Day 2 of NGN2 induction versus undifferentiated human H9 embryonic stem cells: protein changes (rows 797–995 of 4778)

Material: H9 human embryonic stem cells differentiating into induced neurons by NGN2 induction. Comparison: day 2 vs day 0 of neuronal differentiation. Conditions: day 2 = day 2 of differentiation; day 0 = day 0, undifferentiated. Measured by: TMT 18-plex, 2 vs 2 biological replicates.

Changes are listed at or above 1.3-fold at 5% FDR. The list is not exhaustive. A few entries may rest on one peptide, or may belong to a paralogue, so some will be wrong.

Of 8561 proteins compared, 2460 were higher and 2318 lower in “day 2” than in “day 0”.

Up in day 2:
PLCB1 (1-phosphatidylinositol 4,5-bisphosphate phosphodiesterase beta-1): 3.1-fold, 2/2 agree; NCAM2 (Neural cell adhesion molecule 2): 3-fold, 2/2 agree; CDK6 (Cyclin-dependent kinase 6): 3-fold, 2/2 agree; H6PD (GDH/6PGL endoplasmic bifunctional protein): 3-fold, 2/2 agree; GSTM3 (Glutathione S-transferase Mu 3): 3-fold, 2/2 agree; LIG4 (DNA ligase 4): 3-fold, 2/2 agree; NCOA1 (Nuclear receptor coactivator 1): 3-fold, 2/2 agree; PTPN18 (Tyrosine-protein phosphatase non-receptor type 18): 3-fold, 2/2 agree; AGPAT4 (1-acyl-sn-glycerol-3-phosphate acyltransferase delta): 3-fold, 2/2 agree; CCT6B (T-complex protein 1 subunit zeta-2): 3-fold, 2/2 agree; ADAM11 (Disintegrin and metalloproteinase domain-containing protein 11): 3-fold, 2/2 agree; XPA (DNA repair protein complementing XP-A cells): 3-fold, 2/2 agree; EFHD2 (EF-hand domain-containing protein D2): 3-fold, 2/2 agree.
CMTM6 (CKLF-like MARVEL transmembrane domain-containing protein 6): 3-fold, 2/2 agree; SLC9A1 (Sodium/hydrogen exchanger 1): 3-fold, 2/2 agree; SOX5 (Transcription factor SOX-5): 3-fold, 2/2 agree; PORCN (Protein-serine O-palmitoleoyltransferase porcupine): 3-fold, 2/2 agree; SYN3 (Synapsin-3): 3-fold, 2/2 agree; RCAN1 (Calcipressin-1): 3-fold, 2/2 agree; MEA1 (Male-enhanced antigen 1): 3-fold, 2/2 agree; AIDA (Axin interactor, dorsalization-associated protein): 3-fold, 2/2 agree; ARHGEF11 (Rho guanine nucleotide exchange factor 11): 3-fold, 2/2 agree; PNPLA8 (Calcium-independent phospholipase A2-gamma): 3-fold, 2/2 agree; CES3 (Carboxylesterase 3): 2.9-fold, 2/2 agree; LPGAT1 (Acyl-CoA:lysophosphatidylglycerol acyltransferase 1): 2.9-fold, 2/2 agree; PRDX4 (Peroxiredoxin-4): 2.9-fold, 2/2 agree.
EYA2 (Protein phosphatase EYA2): 2.9-fold, 2/2 agree; GID8 (Glucose-induced degradation protein 8 homolog): 2.9-fold, 2/2 agree; DNAJC6 (Auxilin): 2.9-fold, 2/2 agree; GPR50 (Melatonin-related receptor): 2.9-fold, 2/2 agree; SLC25A36 (Solute carrier family 25 member 36): 2.9-fold, 2/2 agree; PPP1R1A (Protein phosphatase 1 regulatory subunit 1A): 2.9-fold, 2/2 agree; FGD4 (FYVE, RhoGEF and PH domain-containing protein 4): 2.9-fold, 2/2 agree; IFI16 (Gamma-interferon-inducible protein 16): 2.9-fold, 2/2 agree; HECW2 (E3 ubiquitin-protein ligase HECW2): 2.9-fold, 2/2 agree; FBXL17 (F-box/LRR-repeat protein 17): 2.9-fold, 2/2 agree; TNS1 (Tensin-1): 2.9-fold, 2/2 agree; ME1 (NADP-dependent malic enzyme): 2.9-fold, 2/2 agree; ITPKA (Inositol-trisphosphate 3-kinase A): 2.9-fold, 2/2 agree.
AGFG2 (Arf-GAP domain and FG repeat-containing protein 2): 2.9-fold, 2/2 agree; PTGR3 (Prostaglandin reductase 3): 2.9-fold, 2/2 agree; CD81 (CD81 antigen): 2.9-fold, 2/2 agree; UBE3B (Ubiquitin-protein ligase E3B): 2.9-fold, 2/2 agree; CDH11 (Cadherin-11): 2.9-fold, 2/2 agree; NRCAM (Neuronal cell adhesion molecule): 2.9-fold, 2/2 agree; RFTN2 (Raftlin-2): 2.9-fold, 2/2 agree; COX6A1 (Cytochrome c oxidase subunit 6A1, mitochondrial): 2.9-fold, 2/2 agree; ACSM3 (Acyl-coenzyme A synthetase ACSM3, mitochondrial): 2.9-fold, 2/2 agree; FAM171A2 (Protein FAM171A2): 2.9-fold, 2/2 agree; CDKN1B (Cyclin-dependent kinase inhibitor 1B): 2.9-fold, 2/2 agree; UFC1 (Ubiquitin-fold modifier-conjugating enzyme 1): 2.9-fold, 2/2 agree; TST (Thiosulfate sulfurtransferase): 2.9-fold, 2/2 agree.
OSBPL5 (Oxysterol-binding protein-related protein 5): 2.9-fold, 2/2 agree; MICALL2 (MICAL-like protein 2): 2.8-fold, 2/2 agree; LFNG (Beta-1,3-N-acetylglucosaminyltransferase lunatic fringe): 2.8-fold, 2/2 agree; MTUS2 (Microtubule-associated tumor suppressor candidate 2): 2.8-fold, 2/2 agree; SLC1A4 (Neutral amino acid transporter A): 2.8-fold, 2/2 agree; CAMK4 (Calcium/calmodulin-dependent protein kinase type IV): 2.8-fold, 2/2 agree; TRAK1 (Trafficking kinesin-binding protein 1): 2.8-fold, 2/2 agree; AGAP3 (Arf-GAP with GTPase, ANK repeat and PH domain-containing protein 3): 2.8-fold, 2/2 agree; SLITRK5 (SLIT and NTRK-like protein 5): 2.8-fold, 2/2 agree; ZNF800 (Zinc finger protein 800): 2.8-fold, 2/2 agree; ALDH6A1 (Methylmalonate-semialdehyde/malonate-semialdehyde dehydrogenase [acylating], mitochondrial): 2.8-fold, 2/2 agree; PXDC1 (PX domain-containing protein 1): 2.8-fold, 2/2 agree; PLXNA3 (Plexin-A3): 2.8-fold, 2/2 agree.
EPM2AIP1 (EPM2A-interacting protein 1): 2.8-fold, 2/2 agree; GPRIN3 (G protein-regulated inducer of neurite outgrowth 3): 2.8-fold, 2/2 agree; ACAP3 (Arf-GAP with coiled-coil, ANK repeat and PH domain-containing protein 3): 2.8-fold, 2/2 agree; TRAM2 (Translocating chain-associated membrane protein 2): 2.8-fold, 2/2 agree; THBS3 (Thrombospondin-3): 2.8-fold, 2/2 agree; PCDHGB6 (Protocadherin gamma-B6): 2.8-fold, 2/2 agree; DYNLL1 (Dynein light chain 1, cytoplasmic): 2.8-fold, 2/2 agree; TMEM97 (Sigma intracellular receptor 2): 2.8-fold, 2/2 agree; TOM1L2 (TOM1-like protein 2): 2.8-fold, 2/2 agree; EFNB2 (Ephrin-B2): 2.8-fold, 2/2 agree; LZTS1 (Leucine zipper putative tumor suppressor 1): 2.8-fold, 2/2 agree; LRRC42 (Leucine-rich repeat-containing protein 42): 2.8-fold, 2/2 agree; ACTB (Isoform of P60709, Actin, cytoplasmic 1): 2.8-fold, 2/2 agree.
RAB3D (Ras-related protein Rab-3D): 2.8-fold, 2/2 agree; DMXL2 (Isoform of Q8TDJ6, DmX-like protein 2): 2.8-fold, 2/2 agree; DNM3 (Dynamin-3): 2.8-fold, 2/2 agree; GNS (N-acetylglucosamine-6-sulfatase): 2.8-fold, 2/2 agree; PSAP (Prosaposin): 2.8-fold, 2/2 agree; INHBE (Inhibin beta E chain): 2.8-fold, 2/2 agree; LAMB1 (Laminin subunit beta-1): 2.8-fold, 2/2 agree; RPLP1 (Large ribosomal subunit protein P1): 2.8-fold, 2/2 agree; OXR1 (Oxidation resistance protein 1): 2.8-fold, 2/2 agree; ST8SIA5 (Alpha-2,8-sialyltransferase 8E): 2.8-fold, 2/2 agree; FRMD6 (FERM domain-containing protein 6): 2.8-fold, 2/2 agree; NPR1 (Atrial natriuretic peptide receptor 1): 2.8-fold, 2/2 agree; RAB36 (Ras-related protein Rab-36): 2.8-fold, 2/2 agree.
PPP1R3F (Protein phosphatase 1 regulatory subunit 3F): 2.8-fold, 2/2 agree; RAB30 (Ras-related protein Rab-30): 2.8-fold, 2/2 agree; TCAF1 (TRPM8 channel-associated factor 1): 2.8-fold, 2/2 agree; ODC1 (Ornithine decarboxylase): 2.8-fold, 2/2 agree; MICAL1 ([F-actin]-monooxygenase MICAL1): 2.7-fold, 2/2 agree; NLGN2 (Neuroligin-2): 2.7-fold, 2/2 agree; FZD1 (Frizzled-1): 2.7-fold, 2/2 agree; LYSMD1 (LysM and putative peptidoglycan-binding domain-containing protein 1): 2.7-fold, 2/2 agree; CEP152 (Centrosomal protein of 152 kDa): 2.7-fold, 2/2 agree.

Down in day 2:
POLR1A (DNA-directed RNA polymerase I subunit RPA1): 2.5-fold, 2/2 agree; MAGI2 (Membrane-associated guanylate kinase, WW and PDZ domain-containing protein 2): 2.5-fold, 2/2 agree; PDIA5 (Protein disulfide-isomerase A5): 2.5-fold, 2/2 agree; ERICH1 (Glutamate-rich protein 1): 2.5-fold, 2/2 agree; TRIM24 (Transcription intermediary factor 1-alpha): 2.5-fold, 2/2 agree; ARMC9 (LisH domain-containing protein ARMC9): 2.5-fold, 2/2 agree; DNTTIP2 (Deoxynucleotidyltransferase terminal-interacting protein 2): 2.4-fold, 2/2 agree; CRIPT (Cysteine-rich PDZ-binding protein): 2.4-fold, 2/2 agree; SUMO1 (Small ubiquitin-related modifier 1): 2.4-fold, 2/2 agree; TSR3 (18S rRNA aminocarboxypropyltransferase): 2.4-fold, 2/2 agree; ALMS1 (Centrosome-associated protein ALMS1): 2.4-fold, 2/2 agree; SLC6A8 (Sodium- and chloride-dependent creatine transporter 1): 2.4-fold, 2/2 agree; SH3D19 (SH3 domain-containing protein 19): 2.4-fold, 2/2 agree; CNTNAP2 (Contactin-associated protein-like 2): 2.4-fold, 2/2 agree; HPDL (4-hydroxyphenylpyruvate dioxygenase-like protein): 2.4-fold, 2/2 agree; NHP2 (H/ACA ribonucleoprotein complex subunit 2): 2.4-fold, 2/2 agree; MORF4L1 (Mortality factor 4-like protein 1): 2.4-fold, 2/2 agree; NOC2L (Nucleolar complex protein 2 homolog): 2.4-fold, 2/2 agree; ECT2 (Protein ECT2): 2.4-fold, 2/2 agree; ZNF616 (Zinc finger protein 616): 2.4-fold, 2/2 agree; KDF1 (Keratinocyte differentiation factor 1): 2.4-fold, 2/2 agree; CNKSR2 (Connector enhancer of kinase suppressor of ras 2): 2.4-fold, 2/2 agree; DPYSL3 (Dihydropyrimidinase-related protein 3): 2.4-fold, 2/2 agree; LSM1 (U6 snRNA-associated Sm-like protein LSm1): 2.4-fold, 2/2 agree; TULP3 (Tubby-related protein 3): 2.4-fold, 2/2 agree.
UBTF (Nucleolar transcription factor 1): 2.4-fold, 2/2 agree; RIF1 (Telomere-associated protein RIF1): 2.4-fold, 2/2 agree; DDX55 (ATP-dependent RNA helicase DDX55): 2.4-fold, 2/2 agree; FHDC1 (FH2 domain-containing protein 1): 2.4-fold, 2/2 agree; SLC19A1 (Reduced folate transporter): 2.4-fold, 2/2 agree; HMMR (Hyaluronan mediated motility receptor): 2.4-fold, 2/2 agree; EPHA1 (Ephrin type-A receptor 1): 2.4-fold, 2/2 agree; GNL3 (Guanine nucleotide-binding protein-like 3): 2.4-fold, 2/2 agree; PRPF40A (Pre-mRNA-processing factor 40 homolog A): 2.4-fold, 2/2 agree; UCK2 (Uridine-cytidine kinase 2): 2.4-fold, 2/2 agree; TXLNG (Gamma-taxilin): 2.4-fold, 2/2 agree; PES1 (Pescadillo homolog): 2.4-fold, 2/2 agree; PINX1 (PIN2/TERF1-interacting telomerase inhibitor 1): 2.4-fold, 2/2 agree; DTX2 (Probable E3 ubiquitin-protein ligase DTX2): 2.4-fold, 2/2 agree; NOA1 (Nitric oxide-associated protein 1): 2.4-fold, 2/2 agree; TTK (Dual specificity protein kinase TTK): 2.4-fold, 2/2 agree; THOC2 (THO complex subunit 2): 2.4-fold, 2/2 agree; NPAT (Protein NPAT): 2.4-fold, 2/2 agree; RGPD3 (RanBP2-like and GRIP domain-containing protein 3): 2.4-fold, 2/2 agree; FTSJ3 (pre-rRNA 2'-O-ribose RNA methyltransferase FTSJ3): 2.4-fold, 2/2 agree; BUB1B (Mitotic checkpoint serine/threonine-protein kinase BUB1 beta): 2.4-fold, 2/2 agree; SLC27A3 (Long-chain fatty acid transport protein 3): 2.4-fold, 2/2 agree; TSR1 (Pre-rRNA-processing protein TSR1 homolog): 2.4-fold, 2/2 agree; MREG (Melanoregulin): 2.4-fold, 2/2 agree; MAT1A (S-adenosylmethionine synthase isoform type-1): 2.4-fold, 2/2 agree.
LHFPL2 (LHFPL tetraspan subfamily member 2 protein): 2.3-fold, 2/2 agree; ENPP1 (Ectonucleotide pyrophosphatase/phosphodiesterase family member 1): 2.3-fold, 2/2 agree; CENPH (Centromere protein H): 2.3-fold, 2/2 agree; NIBAN1 (Protein Niban 1): 2.3-fold, 2/2 agree; LMTK2 (Serine/threonine-protein kinase LMTK2): 2.3-fold, 2/2 agree; DERPC (Decreased expression in renal and prostate cancer protein): 2.3-fold, 2/2 agree; GAR1 (H/ACA ribonucleoprotein complex subunit 1): 2.3-fold, 2/2 agree; TUBB2B (Tubulin beta-2B chain): 2.3-fold, 2/2 agree; NOP56 (Nucleolar protein 56): 2.3-fold, 2/2 agree; GOLPH3L (Golgi phosphoprotein 3-like): 2.3-fold, 2/2 agree; NOP58 (Nucleolar protein 58): 2.3-fold, 2/2 agree; MED11 (Mediator of RNA polymerase II transcription subunit 11): 2.3-fold, 2/2 agree; GNL3L (Guanine nucleotide-binding protein-like 3-like protein): 2.3-fold, 2/2 agree; TCF7L1 (Transcription factor 7-like 1): 2.3-fold, 2/2 agree; SRPK1 (SRSF protein kinase 1): 2.3-fold, 2/2 agree; SLC1A5 (Neutral amino acid transporter B(0)): 2.3-fold, 2/2 agree; VIM (Vimentin): 2.3-fold, 2/2 agree; JMJD1C (Probable JmjC domain-containing histone demethylation protein 2C): 2.3-fold, 2/2 agree; RRP15 (RRP15-like protein): 2.3-fold, 2/2 agree; CDK2AP1 (Cyclin-dependent kinase 2-associated protein 1): 2.3-fold, 2/2 agree; KAT7 (Histone acetyltransferase KAT7): 2.3-fold, 2/2 agree; ZNF114 (Zinc finger protein 114): 2.3-fold, 2/2 agree; ARMC6 (Armadillo repeat-containing protein 6): 2.3-fold, 2/2 agree; IQGAP2 (Ras GTPase-activating-like protein IQGAP2): 2.3-fold, 2/2 agree; NUP35 (Nucleoporin NUP35): 2.3-fold, 2/2 agree.
SDAD1 (Protein SDA1 homolog): 2.3-fold, 2/2 agree; SNTB1 (Beta-1-syntrophin): 2.3-fold, 2/2 agree; UTP18 (U3 small nucleolar RNA-associated protein 18 homolog): 2.3-fold, 2/2 agree; ATCAY (Caytaxin): 2.3-fold, 2/2 agree; PKP2 (Plakophilin-2): 2.3-fold, 2/2 agree; PTGIS (Prostacyclin synthase): 2.3-fold, 2/2 agree; HTATIP2 (Protein HTATIP2): 2.3-fold, 2/2 agree; ITPR3 (Inositol 1,4,5-trisphosphate-gated calcium channel ITPR3): 2.3-fold, 2/2 agree; RELB (Transcription factor RelB): 2.3-fold, 2/2 agree; KPNA2 (Importin subunit alpha-1): 2.3-fold, 2/2 agree; AATF (Protein AATF): 2.3-fold, 2/2 agree; ZFAND5 (AN1-type zinc finger protein 5): 2.3-fold, 2/2 agree; FAM98A (Protein FAM98A): 2.3-fold, 2/2 agree; BID (BH3-interacting domain death agonist): 2.3-fold, 2/2 agree; ZFHX2 (Zinc finger homeobox protein 2): 2.3-fold, 2/2 agree; NUFIP1 (FMR1-interacting protein NUFIP1): 2.3-fold, 2/2 agree; CEP43 (Centrosomal protein 43): 2.3-fold, 2/2 agree; MXRA8 (Matrix remodeling-associated protein 8): 2.3-fold, 2/2 agree; CPT1A (Carnitine O-palmitoyltransferase 1, liver isoform): 2.3-fold, 2/2 agree; KIF2C (Kinesin-like protein KIF2C): 2.3-fold, 2/2 agree; CD83 (CD83 antigen): 2.3-fold, 2/2 agree; RRP1 (Ribosomal RNA processing protein 1 homolog A): 2.3-fold, 2/2 agree; NDUFAF7 (Protein arginine methyltransferase NDUFAF7, mitochondrial): 2.3-fold, 2/2 agree; VSNL1 (Visinin-like protein 1): 2.3-fold, 2/2 agree.